## pre-mRNA 3' end processing protein pfs-2 (pfs-2), Caenorhabditis elegans

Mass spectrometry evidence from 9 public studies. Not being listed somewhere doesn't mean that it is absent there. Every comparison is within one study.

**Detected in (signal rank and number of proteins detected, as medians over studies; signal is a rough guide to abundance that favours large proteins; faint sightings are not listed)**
- young adult | rank 2400 of 5200 (2 studies, 1700 to 3100)
- whole animal | rank 2300 of 4300 (1 study)
- whole organism | rank 2900 of 4200 (2 studies, 2200 to 3600)
- whole body | rank 3700 of 5300 (3 studies, 3200 to 4200)
- L4 larva | rank 3900 of 6000 (1 study)

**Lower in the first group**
- whole adult Caenorhabditis elegans worms fed E. coli HT115 | adult day 12 vs adult day 2, both control RNAi | 2-fold (n=5)